## Tripeptidyl-peptidase 1 (Tpp1), Mus musculus [O89023] (entries 1 to 224 of 448)

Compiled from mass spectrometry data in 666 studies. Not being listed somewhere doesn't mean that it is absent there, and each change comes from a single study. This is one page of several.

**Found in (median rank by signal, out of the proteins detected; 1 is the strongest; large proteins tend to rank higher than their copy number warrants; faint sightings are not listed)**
- alveolar macrophages; rank 100 of 4000 (1 study)
- microglia; rank 150 of 6000 (9 studies, middle half 82 to 180)
- liver-recruited macrophages; rank 160 of 4600 (1 study)
- liver endothelial cells; rank 160 of 4100 (1 study)
- reprogrammed hepatocytes; rank 200 of 3800 (1 study)
- GT1-7 cells; rank 210 of 3700 (1 study)
- orthotopic ovarian tumor; rank 110 of 930 (1 study)
- kidney (Mus musculus with Mouse kidney parvovirus); rank 160 of 2100 (1 study)
- astrocytes; rank 320 of 6800 (2 studies, 180 to 450)
- gonadal white adipocytes; rank 380 of 7600 (1 study)
- gonadal adipose tissue; rank 350 of 6400 (1 study)
- cultured microglia; rank 410 of 7000 (1 study)
- macrophages; rank 380 of 5500 (2 studies, 370 to 400)
- brain endothelial cells; rank 380 of 4300 (5 studies, 200 to 940)
- J774A.1 cells; rank 450 of 5900 (1 study)
- glomeruli; rank 600 of 9700 (1 study)
- bone marrow; rank 490 of 6200 (3 studies, 380 to 870)
- kidney tubules; rank 520 of 6100 (2 studies, 470 to 580)
- bone marrow-derived macrophages (Mus musculus with Mycobacterium avium); rank 330 of 2100 (1 study)
- kidney cortex; rank 300 of 1700 (1 study)
- calvarial osteoblasts; rank 510 of 4800 (1 study)
- lineage-negative bone marrow cells; rank 470 of 4000 (1 study)
- podocytes; rank 580 of 5500 (2 studies, 55 to 1100)
- bone marrow-derived macrophages; rank 480 of 3600 (13 studies, middle half 330 to 730)
- spinal cord macrophages; rank 730 of 8400 (1 study)
- urine; rank 210 of 610 (5 studies, 150 to 300)
- immortalized bone marrow-derived macrophages; rank 590 of 4400 (5 studies, 480 to 2300)
- ovary; rank 750 of 6900 (2 studies, 630 to 860)
- preosteoclasts; rank 680 of 5600 (1 study)
- kidney glomerulus; rank 860 of 8800 (1 study)
- cancer-associated fibroblasts; rank 700 of 5500 (1 study)
- EpH4 cells; rank 400 of 1800 (1 study)
- lymph node fibroblastic reticular cells; rank 510 of 2800 (1 study)
- pancreatic cancer cells; rank 820 of 7100 (1 study)
- BMA3.1A7 cells; rank 730 of 5500 (1 study)
- primary hepatocytes; rank 710 of 4900 (2 studies, 430 to 990)
- intestine; rank 900 of 7800 (2 studies, 470 to 1300)
- pulmonary artery smooth muscle cells; rank 480 of 2200 (1 study)
- bone marrow-derived dendritic cells; rank 520 of 2600 (1 study)
- adipose tissue; rank 830 of 6500 (1 study)
- cerebrospinal fluid; rank 400 of 1500 (6 studies, 360 to 1200)
- kidney; rank 710 of 4600 (26 studies, middle half 530 to 1000)
- BV-2 cells; rank 830 of 6000 (5 studies, 200 to 3100)
- cortico-hippocampal neurons; rank 670 of 3800 (1 study)
- 3T3-L1 adipocytes; rank 600 of 3000 (1 study)
- bone marrow-derived dendritic cells (Mus musculus with Murine coronavirus); rank 560 of 2600 (1 study)
- cardiac endothelial cells; rank 520 of 2100 (1 study)
- thymus; rank 1000 of 7800 (3 studies, 860 to 1400)
- tear fluid; rank 410 of 1300 (2 studies, 240 to 580)
- superior mesenteric artery; rank 580 of 2400 (1 study)
- cortical thymic epithelial cells; rank 640 of 2900 (1 study)
- brainstem; rank 850 of 5000 (2 studies, 580 to 1100)
- subcutaneous white adipose tissue; rank 960 of 6100 (3 studies, 530 to 1100)
- kidney medullary cells; rank 810 of 4200 (1 study)
- IMG microglial cells; rank 1100 of 7700 (2 studies, 910 to 1300)
- aortic root; rank 640 of 2400 (1 study)
- immortalized macrophages; rank 770 of 3400 (2 studies, 210 to 1300)
- spleen T cells; rank 760 of 3300 (1 study)
- stomach; rank 1200 of 7700 (3 studies, 980 to 1500)
- cortical GFP-negative cells; rank 840 of 3900 (2 studies, 610 to 1100)
- spleen; rank 1100 of 6300 (12 studies, middle half 640 to 1700)
- mast cells; rank 1100 of 6600 (1 study)
- Hoxb8-derived macrophages; rank 1000 of 5100 (2 studies, 210 to 1800)
- hepatocytes; rank 1100 of 6600 (3 studies, 430 to 3000)
- lacrimal gland; rank 540 of 1500 (1 study)
- forebrain excitatory neurons; rank 980 of 4700 (1 study)
- osteoclasts; rank 850 of 3400 (1 study)
- RAW264.7 cells; rank 1100 of 5100 (4 studies, 440 to 1800)
- intestinal epithelial cells; rank 1300 of 7300 (1 study)
- spinal cord stem cell cultures; rank 1000 of 4900 (1 study)
- epididymal white adipose tissue; rank 1000 of 4800 (5 studies, 360 to 2000)
- large intestine; rank 1300 of 7300 (1 study)
- lung; rank 1100 of 5400 (20 studies, middle half 780 to 1500)
- monocytic MDSCs; rank 660 of 1900 (1 study)
- liver; rank 1100 of 4800 (89 studies, middle half 680 to 1400)
- splenic red pulp macrophages; rank 1200 of 6400 (1 study)
- glomerulus; rank 1000 of 4200 (5 studies, 750 to 2600)
- skin fibroblasts; rank 1200 of 5400 (1 study)
- forebrain; rank 1400 of 7600 (1 study)
- primary myoblasts; rank 1200 of 5000 (2 studies, 570 to 1800)
- thalamus; rank 1500 of 8800 (1 study)
- nucleus accumbens; rank 1200 of 5400 (1 study)
- dentate gyrus; rank 1000 of 3800 (2 studies, 660 to 1400)
- granulosa cells; rank 950 of 3200 (1 study)
- femur; rank 1000 of 3700 (2 studies, 630 to 1400)
- thoracic aorta; rank 1500 of 7900 (1 study)
- peritoneal macrophages; rank 1400 of 6800 (1 study)
- leukemia stem cells; rank 1300 of 6100 (2 studies, 840 to 1900)
- bronchoalveolar lavage fluid; rank 750 of 1900 (2 studies, 540 to 970)
- cochlea; rank 640 of 1300 (1 study)
- cecum; rank 1200 of 4200 (1 study)
- pericytes; rank 1300 of 5000 (1 study)
- Y1 cells; rank 1100 of 3400 (1 study)
- dorsal root ganglion; rank 1700 of 8800 (2 studies, 1600 to 1900)
- gastrocnemius muscle; rank 1000 of 3100 (6 studies, 280 to 1900)
- brown adipose tissue; rank 1300 of 5000 (8 studies, middle half 1100 to 1500)
- saliva; rank 980 of 2700 (1 study)
- cerebellum; rank 1100 of 3200 (6 studies, 120 to 4000)
- visceral adipose tissue; rank 1500 of 6300 (2 studies, 1100 to 1900)
- pelvis; rank 1500 of 6100 (1 study)
- bEnd.3 cells; rank 1400 of 5300 (2 studies, 1200 to 1700)
- left ventricle; rank 1400 of 4900 (3 studies, 1000 to 1900)
- reticulocytes; rank 1000 of 2700 (1 study)
- forepaw; rank 1200 of 3500 (1 study)
- AML cells; rank 1500 of 5600 (1 study)
- heart infarct border zone; rank 1100 of 2900 (1 study)
- hippocampal slice culture; rank 860 of 1800 (1 study)
- subcutaneous adipose tissue; rank 1600 of 6200 (2 studies, 1200 to 2000)
- right ventricle; rank 1400 of 4900 (3 studies, 920 to 1900)
- skeletal muscle; rank 1200 of 3500 (12 studies, middle half 1000 to 2000)
- distal colon; rank 1600 of 6000 (1 study)
- tibialis anterior muscle; rank 1000 of 2300 (2 studies, 710 to 1300)
- triceps brachii muscle; rank 940 of 2000 (1 study)
- forearm bone; rank 1700 of 6400 (1 study)
- proximal colon; rank 1600 of 5900 (1 study)
- rectus femoris muscle; rank 1100 of 2700 (1 study)
- quadriceps muscle; rank 1400 of 4000 (3 studies, 1100 to 1600)
- mesangial cells; rank 1300 of 3500 (1 study)
- pancreas; rank 1900 of 7400 (2 studies, 1500 to 2200)
- CGR8 cells; rank 1700 of 6000 (1 study)
- C2C12 myotubes; rank 1400 of 3800 (3 studies, 1000 to 1500)
- circle of Willis; rank 1400 of 4000 (1 study)
- small intestine; rank 1800 of 6900 (1 study)
- ileum; rank 1700 of 6100 (1 study)
- hippocampus; rank 1500 of 4200 (30 studies, middle half 1100 to 2200)
- embryonic fibroblasts; rank 1700 of 5500 (23 studies, middle half 990 to 2100)
- Hoxb8-derived neutrophils; rank 1400 of 3900 (1 study)
- jejunum; rank 1700 of 5400 (3 studies, 1500 to 2300)
- cortical cultures; rank 1500 of 4200 (1 study)
- NIH-3T3 cells; rank 1700 of 5300 (6 studies, 1200 to 3300)
- LM3 cells; rank 1700 of 5800 (1 study)
- frontal cortex; rank 1500 of 4200 (1 study)
- soleus muscle; rank 1600 of 4800 (5 studies, 1200 to 2800)
- suprachiasmatic nucleus; rank 910 of 1500 (1 study)
- mixed forebrain culture; rank 1400 of 3300 (1 study)
- cortex; rank 1400 of 3400 (2 studies, 1200 to 1500)
- lung tumor; rank 1700 of 5000 (2 studies, 1100 to 2300)
- sperm; rank 1500 of 4200 (3 studies, 370 to 1900)
- small cell lung cancer cells; rank 1800 of 5700 (1 study)
- retina; rank 1600 of 4600 (8 studies, middle half 1500 to 2100)
- MIN6 cells; rank 1800 of 5600 (2 studies, 950 to 2700)
- colon; rank 1400 of 3300 (10 studies, middle half 1300 to 1600)
- blood myeloid cells; rank 1900 of 6000 (1 study)
- corpus callosum; rank 1700 of 5100 (2 studies, 1500 to 1900)
- testis; rank 1900 of 6200 (6 studies, 1100 to 3400)
- bone marrow inflammatory monocytes; rank 2000 of 6700 (1 study)
- heart; rank 1500 of 3700 (25 studies, middle half 1200 to 1800)
- Purkinje cells; rank 1300 of 2600 (1 study)
- cortical cultures (Mus musculus with Human alphaherpesvirus 1); rank 1600 of 4100 (1 study)
- Neuro-2a cells; rank 2100 of 6900 (3 studies, 2000 to 2200)
- liver sinusoidal endothelial cells; rank 2000 of 6500 (1 study)
- B16 cells; rank 1900 of 5600 (1 study)
- aortic arch; rank 1000 of 1700 (1 study)
- NCU10K cells; rank 1500 of 3600 (1 study)
- type II pneumocytes; rank 1000 of 1600 (1 study)
- motor cortex; rank 1200 of 2100 (1 study)
- olfactory bulb; rank 1500 of 3200 (2 studies, 940 to 2000)
- back skin; rank 1500 of 3600 (1 study)
- spinal cord neural stem cells; rank 1900 of 5400 (1 study)
- spinal cord; rank 1500 of 3400 (4 studies, 1100 to 2100)
- pancreatic islets; rank 2000 of 5900 (5 studies, 830 to 2900)
- brain; rank 1900 of 5400 (35 studies, middle half 1200 to 2700)
- renal proximal tubule cells; rank 1200 of 2000 (1 study)
- prostate; rank 1500 of 3100 (2 studies, 1100 to 1800)
- heart left ventricle; rank 1700 of 4200 (1 study)
- sciatic nerve; rank 2100 of 6700 (4 studies, 1600 to 3200)
- intestinal organoids; rank 1900 of 5300 (2 studies, 1700 to 2100)
- lung fibroblasts; rank 2200 of 7100 (1 study)
- lens; rank 1500 of 3100 (2 studies, 1400 to 1500)
- cerebral cortex; rank 2000 of 5600 (10 studies, middle half 1700 to 2400)
- hippocampal neurons; rank 2300 of 7300 (2 studies, 1100 to 3500)
- natural killer cells; rank 1800 of 4600 (2 studies, 1700 to 1900)
- muscle stem cells; rank 2100 of 5900 (2 studies, 2000 to 2200)
- tendon; rank 1600 of 3600 (1 study)
- naive CD4+ T cells; rank 1500 of 3100 (1 study)
- medial prefrontal cortex; rank 1300 of 2400 (1 study)
- left atrium; rank 2000 of 5500 (1 study)
- lung neutrophils; rank 1700 of 4000 (2 studies, 1200 to 2200)
- iKras PDAC cells; rank 2000 of 5100 (1 study)
- fibroblasts; rank 2200 of 6400 (2 studies, 1600 to 2800)
- pluripotent stem cells; rank 2400 of 7000 (1 study)
- right atrium; rank 2100 of 5500 (1 study)
- CD8+ T cells; rank 2300 of 6800 (10 studies, middle half 1700 to 3300)
- hypothalamus; rank 2200 of 6300 (4 studies, 1200 to 3600)
- retinal progenitor cells; rank 1900 of 4700 (1 study)
- KP-1 cells; rank 1700 of 3600 (1 study)
- cardiomyocytes; rank 1200 of 1800 (3 studies, 680 to 1900)
- CD4+ T cells; rank 2400 of 7100 (7 studies, 1100 to 4200)
- preCFU-E bone marrow progenitors; rank 1900 of 4400 (1 study)
- synovial fluid cells; rank 1600 of 3100 (1 study)
- bone marrow neutrophils; rank 1800 of 3700 (4 studies, 530 to 2500)
- preMegE bone marrow progenitors; rank 1900 of 4200 (1 study)
- peritoneal mast cells; rank 2100 of 4700 (1 study)
- pancreatic ductal adenocarcinoma xenograft (Homo sapiens with Mus musculus); rank 1600 of 2800 (1 study)
- T cells; rank 2200 of 5100 (4 studies, 1100 to 2900)
- striatum; rank 2300 of 5700 (5 studies, 1600 to 6100)
- skin; rank 1600 of 2700 (3 studies, 790 to 1700)
- small intestine epithelium; rank 2000 of 4200 (2 studies, 1500 to 2500)
- Hepa 1-6 cells; rank 2400 of 6100 (2 studies, 2300 to 2600)
- bone marrow monocytes; rank 2000 of 4100 (1 study)
- hippocampal CA pyramidal cell layer; rank 1900 of 3800 (1 study)
- C2C12 cells; rank 2500 of 6100 (2 studies, 2000 to 2900)
- dentate gyrus granule cell layer; rank 1900 of 3700 (1 study)
- neural retina; rank 2500 of 6200 (2 studies, 2300 to 2700)
- peritoneal exudate cells; rank 2200 of 4700 (1 study)
- Ba/F3 cells; rank 2300 of 5300 (2 studies, 2200 to 2500)
- paw skin; rank 2700 of 6900 (2 studies, 2600 to 2800)
- Pfa1 cells; rank 2100 of 4100 (1 study)
- primary neurons; rank 3100 of 9200 (1 study)
- Paneth cells; rank 2200 of 4600 (1 study)
- blood basophils; rank 2000 of 3700 (1 study)
- tenocytes; rank 2600 of 6200 (1 study)
- glomerular endothelial cells; rank 2100 of 4000 (1 study)
- aorta; rank 2100 of 4000 (4 studies, 970 to 2600)
- neural progenitor cells; rank 2300 of 4600 (2 studies, 1600 to 3000)
- mIMCD-3 cells; rank 2400 of 5100 (2 studies, 1200 to 3600)
- CLU177 cells; rank 2200 of 4100 (1 study)
- gastric epithelial cells; rank 2300 of 4400 (1 study)
- Th17 cells; rank 2300 of 4600 (2 studies, 1300 to 3400)
- cortical neurons; rank 2600 of 5800 (4 studies, 1200 to 4200)
- Paneth cells (Mus musculus with Salmonella enterica); rank 2400 of 4600 (1 study)
- γδT17 cells; rank 2800 of 6100 (1 study)
- intestinal crypts; rank 2300 of 4100 (1 study)
- blastocyst; rank 2400 of 4300 (2 studies, 1900 to 2800)